Htra1 – Serine protease HTRA1 in Mus musculus [Q9R118]

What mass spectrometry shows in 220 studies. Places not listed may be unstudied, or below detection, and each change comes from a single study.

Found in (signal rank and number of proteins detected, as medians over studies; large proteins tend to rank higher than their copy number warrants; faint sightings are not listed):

nucleus pulposus  no. 26 of 4300 (1 study)
lung fibroblasts  no. 110 of 7100 (1 study)
podocytes  no. 170 of 7400 (1 study)
EpH4 cells  no. 98 of 1800 (1 study)
mammary tumor cells  no. 180 of 2700 (1 study)
thoracic aorta  no. 410 of 7900 (1 study)
aorta  no. 360 of 3600 (5 studies, 220 to 1600)
lymph node fibroblastic reticular cells  no. 340 of 2800 (1 study)
cortical astrocytes  no. 240 of 1200 (1 study)
amniotic fluid  no. 160 of 530 (1 study)
LM3 cells  no. 540 of 5800 (1 study)
Y1 cells  no. 470 of 3400 (1 study)
ascites  no. 350 of 1500 (2 studies, 260 to 450)
aortic root  no. 490 of 2400 (1 study)
cerebrospinal fluid  no. 400 of 1500 (6 studies, 360 to 850)
granulosa cells  no. 600 of 3200 (1 study)
middle cerebral artery  no. 390 of 1100 (1 study)
superior mesenteric artery  no. 620 of 2400 (1 study)
posterior presomitic mesoderm  no. 1100 of 7400 (1 study)
tendon  no. 930 of 3600 (1 study)
MII oocytes  no. 1200 of 5200 (2 studies, 1000 to 1400)
cornea  no. 500 of 880 (1 study)
aortic arch  no. 750 of 1900 (2 studies, 710 to 800)
kidney glomerulus  no. 1800 of 8800 (1 study)
cortical neurons  no. 1300 of 4700 (3 studies, 990 to 4700)
cornea (Mus musculus with Homo sapiens)  no. 570 of 830 (1 study)
mIMCD3 cells  no. 1500 of 5400 (1 study)
neural stem cells  no. 1300 of 4000 (1 study)
anterior presomitic mesoderm  no. 1900 of 7500 (1 study)
hippocampal neurons  no. 1800 of 7300 (2 studies, 1700 to 2000)
sperm  no. 1400 of 4200 (3 studies, 1300 to 2100)
tear fluid  no. 810 of 1300 (2 studies, 720 to 910)
somites  no. 2000 of 7500 (1 study)
ovary  no. 1900 of 6900 (2 studies, 360 to 3400)
mixed forebrain culture  no. 1300 of 3300 (1 study)
Pfa1 cells  no. 1500 of 4100 (1 study)
cochlea  no. 940 of 1500 (1 study)
renal proximal tubule cells  no. 1100 of 2000 (1 study)
astrocytes  no. 2000 of 6200 (1 study)
LLC cells  no. 1900 of 5500 (1 study)
cortical projection neurons  no. 980 of 1400 (1 study)
late 1-cell embryo  no. 2000 of 5200 (2 studies, 1400 to 2500)
lung tumor-derived cells  no. 1200 of 1800 (1 study)
cultured microglia  no. 2300 of 7000 (1 study)
oocytes  no. 1600 of 3600 (3 studies, 910 to 1600)
muscle-tendon junction  no. 1600 of 3400 (1 study)
full-grown oocytes  no. 1800 of 4200 (1 study)
late 2-cell embryo  no. 2000 of 5200 (2 studies, 1500 to 2600)
C2C12 myotubes  no. 2000 of 4700 (2 studies, 1600 to 2300)
kidney medullary cells  no. 1900 of 4200 (1 study)
Purkinje cells  no. 1500 of 2600 (1 study)
pulmonary artery smooth muscle cells  no. 1400 of 2200 (1 study)
thalamus  no. 2900 of 8800 (1 study)
glomerulus  no. 2500 of 6300 (3 studies, 1200 to 4200)
tenocytes  no. 2700 of 6200 (1 study)
iKras PDAC cells  no. 2400 of 5100 (1 study)
blastocyst  no. 2500 of 5200 (2 studies, 2300 to 2600)
CGR8 cells  no. 2700 of 6000 (1 study)
cortico-hippocampal neurons  no. 2100 of 3800 (1 study)
glomeruli  no. 3500 of 9700 (1 study)
MEF cells  no. 2500 of 5100 (1 study)
sciatic nerve  no. 2900 of 6400 (3 studies, 2900 to 4300)
embryonic fibroblasts  no. 2600 of 5000 (7 studies, 2400 to 5000)
blood myeloid cells  no. 2900 of 6000 (1 study)
hippocampus  no. 2800 of 5400 (18 studies, middle half 2300 to 3400)
lung  no. 3300 of 7400 (6 studies, 1500 to 6800)
prefrontal cortex  no. 2800 of 5500 (2 studies, 2300 to 3300)
skin fibroblasts  no. 2900 of 5400 (1 study)
forebrain  no. 3500 of 7600 (1 study)
cerebellum  no. 3100 of 6000 (2 studies, 2400 to 3800)
dorsal root ganglion  no. 3600 of 7900 (3 studies, 3100 to 4800)
heart  no. 2700 of 4100 (2 studies, 2100 to 3300)
cerebral cortex  no. 3500 of 6700 (6 studies, 2500 to 4700)
left atrium  no. 3200 of 5500 (1 study)
brain  no. 3400 of 6300 (20 studies, middle half 2900 to 4000)
CD8+ T cells  no. 3900 of 7700 (1 study)
hypothalamus  no. 3600 of 6300 (3 studies, 2300 to 4400)
pancreatic cancer cells  no. 3800 of 7100 (1 study)
heart left ventricle  no. 3300 of 5100 (1 study)
kidney  no. 3600 of 5900 (6 studies, 2800 to 4600)
subcutaneous adipose tissue  no. 3700 of 6200 (2 studies, 1500 to 5900)
cardiomyocytes  no. 3600 of 5800 (2 studies, 3000 to 4200)
splenic red pulp macrophages  no. 3800 of 6400 (1 study)
striatum  no. 4200 of 7200 (4 studies, 1500 to 5200)
right atrium  no. 3700 of 5500 (2 studies, 3600 to 3800)
gonadal white adipocytes  no. 4300 of 7600 (1 study)
visceral adipose tissue  no. 4000 of 6400 (2 studies, 2400 to 5700)
cardiac outflow tract  no. 4100 of 6200 (1 study)
microglia  no. 4200 of 6300 (1 study)
colon  no. 5000 of 8800 (1 study)
ML-1 cells  no. 4700 of 7100 (1 study)
spinal cord stem cell cultures  no. 5000 of 7700 (1 study)
embryonic stem cells  no. 4800 of 7200 (3 studies, 2600 to 5400)
primary neurons  no. 5500 of 9200 (1 study)
stomach  no. 5100 of 7700 (1 study)
hippocampal graft (Homo sapiens with Mus musculus)  no. 5200 of 7600 (1 study)

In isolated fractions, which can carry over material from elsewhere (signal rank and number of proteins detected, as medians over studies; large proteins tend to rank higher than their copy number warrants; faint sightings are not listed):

TKE2 cells, extracellular vesicles  no. 3 of 1200 (1 study)
67NR cells, extracellular vesicles  no. 2 of 510 (1 study)
SCLC cells, extracellular vesicles  no. 23 of 2300 (1 study)
dermal fibroblasts, extracellular matrix  no. 18 of 250 (1 study)
keratinocytes, culture medium  no. 26 of 330 (1 study)
4T1 cells, small extracellular vesicles  no. 82 of 3300 (2 studies, 29 to 140)
MC3T3-E1 osteoblasts, extracellular vesicles  no. 38 of 650 (1 study)
pancreatic ductal adenocarcinoma cells, integrin adhesion complexes  no. 35 of 420 (1 study)
9091 pancreatic cancer cells, culture medium  no. 91 of 2700 (1 study)
4T1 cells, big extracellular vesicles  no. 54 of 620 (1 study)
placenta, extracellular vesicles  no. 84 of 1200 (1 study)
cultured cancer cell lines, extracellular vesicles  no. 100 of 1400 (1 study)
astrocytes, culture medium  no. 180 of 3400 (1 study)
embryonic fibroblasts, culture medium  no. 150 of 2300 (2 studies, 120 to 170)
pancreatic cancer cells, culture medium  no. 220 of 2800 (1 study)
K7M2 cells, extracellular vesicles  no. 140 of 700 (1 study)
4T1 cells, microvesicles  no. 130 of 460 (1 study)
MC3T3-E1 cells, matrix vesicles  no. 250 of 1600 (1 study)
fibroblasts, culture medium  no. 360 of 1900 (2 studies, 290 to 420)
C2C12 myotubes, culture medium  no. 280 of 1200 (1 study)
brain endothelial cells, extracellular vesicles  no. 590 of 4900 (1 study)
reprogrammed hepatocytes, culture medium  no. 360 of 1700 (1 study)
8661 pancreatic cancer cells, culture medium  no. 490 of 2600 (1 study)
spinal cord, insoluble fraction  no. 850 of 3800 (1 study)
brain and spinal cord, myelin  no. 1200 of 4400 (1 study)

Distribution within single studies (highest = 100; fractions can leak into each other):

MII oocytes 100, late 1-cell embryo 42, late 2-cell embryo 35
MII oocytes 100, late 1-cell embryo 65, late 2-cell embryo 65, 4-cell embryo 62, down to blastocyst 35
tendon 100, muscle-tendon junction 27, skeletal muscle 10
cultured microglia 100, microglia 3
brain 100, kidney 37, liver 13
dorsal spinal cord 100, dorsal root ganglion 88, sciatic nerve 57, paw skin 21
septum 100, striatum 99, tectum 79, hippocampus 62, down to olfactory bulb 46
fractions of 4T1 cells: small extracellular vesicles 100, large extracellular vesicles 12, 2800 g pellet 9, motile vesicles 5, down to blebbisomes 3

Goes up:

adipocyte-derived extracellular vesicles from epididymal white adipose tissue of male C57BL/6J mice, isolated by ultracentrifugation | obese vs lean mice, ultracentrifugation-isolated AdEVs | 3.3-fold (n=4)
amniotic fluid of mouse fetuses | day 15 vs day 13 | 4.7-fold (n=3)
amniotic fluid of mouse fetuses | day 17 vs day 15 | 2.3-fold (n=3)
amniotic fluid of mouse fetuses | day 17 vs day 11 | 4.5-fold (n=3)
whole aorta of Srf-floxed mice treated with tamoxifen | angiotensin II infusion vs no angiotensin II, in control mice | 1.9-fold (n=6)
aortic arch of 10-week-old mice (formalin-fixed, paraffin-embedded) | LmnaG609G/G609G progeria (Mmp13+/+) vs wild type | 3-fold (n=5)
single pre-implantation mouse embryos | mTOR inhibitor (5 days) vs normal E4.5 | 4.1-fold (n=4)
blood plasma of haptoglobin-knockout mice | 5 days after Trypanosoma brucei brucei infection vs before infection, in haptoglobin-knockout mice | 5.7-fold (n=4)
bone marrow-derived macrophages differentiated in vitro with M-CSF from C57BL/6J mice | LPS plus dexamethasone vs LPS alone (24 h) | 5.2-fold (n=4)
myelin purified from brains of mice | Fa2h knockout vs wild type, at 13 months of age | 1.7-fold (n=3)
brain of C57BL/6J mice | 8 weeks vs 4 weeks of age | 1.6-fold (n=10)
cortical membrane fraction of female B6C3F1/J mice, reconstituted in peptidiscs | APP transgenic vs wild type, both vehicle-treated | 3.4-fold (n=3)
cerebrospinal fluid of mice | 18 months vs 3 months of age, A30P transgenic | 1.7-fold (n=6)
cochleae of male BALB/c mice vs cochleae of adult male BALB/c mice | neonatal vs normal-hearing adult | 3.1-fold (n=3)
EpCAM+ colonic epithelial cells sorted from distal colon of C57BL/6 mice | wild-type C. rodentium-attached cells (6 dpi) vs uninfected | 1.6-fold (n=3)
EpCAM+ colonic epithelial cells sorted from distal colon of C57BL/6 mice | CRM12 C. rodentium-attached cells (6 dpi) vs uninfected | 1.6-fold (n=3)
EpCAM+ colonic epithelial cells sorted from distal colon of C57BL/6 mice | C. rodentium-attached vs non-attached cells, wild-type infection at 6 dpi | 1.6-fold (n=3)
corpus callosum of mice | lysolecithin lesion at 7 dpi vs no injection | 2.8-fold (n=4)
corpus callosum of mice | lysolecithin lesion at 14 dpi vs no injection | 2.6-fold (n=5)
mouse embryonic fibroblasts and early iPSC colonies during reprogramming with Yamanaka factors | CYLD-deficient vs wild-type, day 4 of reprogramming | 1.8-fold (n=3)
TRF2ts Trf2-/-;p53-/- mouse embryonic fibroblasts | LB100 vs control shRNA without drug, both after 3 h telomere uncapping at 37 °C | 1.9-fold (n=3)
mouse embryonic stem cells (E14TG2a) differentiated towards epiblast-like cells | 24 h of epiblast-like cell induction vs untreated | 16-fold (n=4)
46C mouse embryonic stem cells | 2i + LIF medium vs serum + LIF medium | 11-fold (n=2)
mouse EPP2 pancreatic cancer cells with doxycycline-induced Cas9 | Ctu1 knockout vs control, both DMSO | 1.7-fold (n=5)
mouse EPP2 pancreatic cancer cells with doxycycline-induced Cas9 | Elp3 knockout vs control, both DMSO | 2.2-fold (n=5)
mouse EPP2 pancreatic cancer cells with doxycycline-induced Cas9 | Ctu1 knockout vs control, both with 50 nM rapamycin | 2.9-fold (n=5)
mouse EPP2 pancreatic cancer cells with doxycycline-induced Cas9 | Elp3 knockout vs control, both with 50 nM rapamycin | 2.4-fold (n=5)
mouse EPP2 pancreatic cancer cells with doxycycline-induced Cas9 | 50 nM rapamycin (40 h) vs DMSO in Ctu1 knockout cells | 1.5-fold (n=5)
frontal cortex of wild-type mice | 18 months vs 10 weeks of age | 2.1-fold (n=4)
hearts of mice | AAV wild-type Rbm20 vs PBS, in wild-type mice | 1.6-fold (n=4)
NP-40 soluble fraction of left ventricles of 14-17 week old mice | Rbm20 R636Q knock-in vs wild type | 1.7-fold (n=6)
hippocampus of 5-month-old mice | 5XFAD vs wild-type at 5 months of age | 3.4-fold (n=3)
hippocampus of adult male C57BL/6N mice | pilocarpine-induced status epilepticus vs mock treatment, both 24 h after, diazepam given to both | 1.4-fold (n=4)
hippocampus of mice | 5xFAD vs wild type | 1.6-fold (n=6)
hippocampus of female mice | Tg-SwDI vs wild type, both placebo treated | 3.2-fold (n=4)
kidney of male mice | ischemia-reperfusion injury vs sham, both on control diet | 1.5-fold (n=3)
kidney of mice with hepatocyte-specific Uox deletion and control mice | liver-specific Uox knockout vs control | 2.1-fold (n=6)
lung tissue of mice | bleomycin-induced fibrosis at day 28 vs healthy day 0 | 2-fold (n=4)
mouse embryonic fibroblast (MEF) cells | osmotic stress (sucrose 450 mosm/L, 24 h) vs control medium, both mock transfected | 2.4-fold (n=5)
mouse embryonic fibroblast (MEF) cells | osmotic stress (sucrose 450 mosm/L, 24 h) vs control medium, both Bpgm knockdown | 2-fold (n=5)
CD11b-positive microglia isolated from cerebrum of mice | APP NL-G-F knock-in vs wild type, 6 months old | 5.6-fold (n=3)
CD11b-positive microglia isolated from cerebrum of mice | APP NL-G-F knock-in vs wild type, 12 months old | 26-fold (n=3)
neural retina of mice at postnatal day 18 | rd10 (vehicle-treated) vs normal C57BL/6J | 1.5-fold (n=4)
oocytes isolated from mouse ovaries | postnatal day 15 vs day 10 | 15-fold (n=6)
oocytes isolated from mouse ovaries | postnatal day 21 vs day 15 | 1.6-fold (n=6)
pancreas of mice | cerulein-induced acute pancreatitis vs sham | 2-fold (n=6)
right ventricle of male C57BL/6J mice | old (20 months) vs young (3 months) | 2.2-fold (n=5)
superior mesenteric artery of 14-week-old mice | smooth muscle-specific LRP1 knockout vs wild type | 1.9-fold (n=4)

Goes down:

secreted proteins in concentrated culture supernatant of mouse 9091 pancreatic cancer cells | trametinib plus nintedanib (3 days) vs untreated | 1.7-fold (n=3)
secreted proteins in concentrated culture supernatant of mouse 9091 pancreatic cancer cells | trametinib plus nintedanib (7 days) vs untreated | 1.6-fold (n=3)
adipocyte-derived extracellular vesicles from epididymal white adipose tissue of male C57BL/6J mice, isolated by size-exclusion chromatography | obese vs lean mice, SEC-isolated AdEVs | 1.9-fold (n=4)
single pre-implantation mouse embryos | FOXO inhibitor vs none, both under mTOR inhibitor for 5 days | 1.8-fold (n=4)
small extracellular vesicles from mouse brain endothelial cells | 1 µM angiotensin II vs control | 1.7-fold (n=3)
decellularized extracellular matrix of colon from mice | DSS colitis day 10 vs healthy | 2.4-fold (n=5)
cultured dorsal root ganglion explants of adult wild-type mice | oxaliplatin (50 uM, 48 h) vs vehicle | 1.5-fold (n=4)
cultured early preimplantation embryos of mice | untreated culture for 12 h vs 0 h | 3-fold (n=2)
conditioned Opti-MEM medium (secretome) of doxycycline-induced Cas9 mouse embryonic fibroblasts | Dmxl1 and Dmxl2 double knockout vs control sgRNA | 6.9-fold (n=5)
female 1.8 XX mouse embryonic stem cells | XO vs XX wild type | 3.4-fold (n=6)
female 1.8 XX mouse embryonic stem cells | Klhl13 and Dusp9 heterozygous deletion vs XX wild type | 2.2-fold (n=6)
medium conditioned for 24 h by gonadal white adipose tissue adipocytes from high-fat-diet-fed mice | medium from Atg7 knockout adipocytes vs medium from wild type adipocytes, both on high-fat diet | 1.6-fold (n=4)
extracellular vesicles from J774 mouse macrophage cultures | Coxiella burnetii infection vs uninfected | 1.6-fold
kidney of adult male C57BL/6 mice | sepsis-associated acute kidney injury vs sepsis without kidney injury, both 24 h after LPS | 1.8-fold (n=6)
mouse kidney medullary (KM) cells | ethanol vs untreated, in wild-type cells | 4.8-fold (n=3)
late 1-cell embryos of B6D2F1 mice vs metaphase II oocytes of B6D2F1 mice | late 1-cell embryos vs MII oocytes | 2.4-fold (n=2)
quiescent primary lung fibroblasts from mice, grown to confluence in culture | 450 mOsm/l medium vs 350 mOsm/l control, both at 37 °C | 1.3-fold (n=2)
quiescent primary lung fibroblasts from mice, grown to confluence in culture | 32 °C vs 37 °C, both in 350 mOsm/l medium | 1.5-fold (n=2)
matrix vesicles isolated from extracellular matrix of MC3T3-E1 mouse osteoblast cultures | day 21 vs day 7 of osteogenic differentiation | 1.8-fold (n=3)
metaphase II oocytes of mice | zona pellucida removed vs with zona pellucida | 4.5-fold (n=3)
oocyte-like cells (mini-oocytes) induced in culture from mouse embryonic stem cells vs fully grown oocytes collected from ovaries of mice | 4F mini-oocytes (day 21) vs in vivo fully grown oocytes | 14-fold (n=3)
conditioned medium of cultured pancreatic cancer cells derived from KPCP mouse tumors | BB94 vs DMSO | 1.5-fold (n=3)
tears of adult male mice | Pax6+/- mutant vs Pax6+/+ control, basal tears | 4.1-fold (n=5)
tear fluid of C57BL/6 mice | female vs male, in young mice | 1.8-fold (n=9)

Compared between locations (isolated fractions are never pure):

Mus musculus 4T1 cells | big EVs vs small EVs | 3.6-fold higher (n=3)
extracellular vesicles from mouse 4T1 breast cancer cells | MoVes vs small EVs | 17-fold lower (n=3)
extracellular vesicles from mouse 4T1 breast cancer cells | MoVes vs large EVs | 2.5-fold lower (n=3)
Mus musculus | kidney vs brain | 2.8-fold lower (n=2)
Mus musculus nuclear extract | kidney vs liver, ZT4 | quantified only in Kidney ZT4 (n=3)
Mus musculus nuclear extract | kidney vs liver, ZT7 | quantified only in Kidney ZT7 (n=3)
heart tissue of mice | left atrium vs left ventricle | 4.2-fold higher (n=3)
Mus musculus | liver vs brain | 7.9-fold lower (n=2)
Mus musculus nuclear extract | lung vs liver, ZT10 | quantified only in Lung ZT10 (n=3)
Mus musculus | posterior PSM vs anterior PSM | 2.2-fold higher (n=3)
soleus muscle of mice, dissected into parts | tendon vs central muscle | 7.7-fold higher (n=4)
soleus muscle of mice, dissected into parts | tendon vs muscle-tendon junction | 2.9-fold higher (n=4)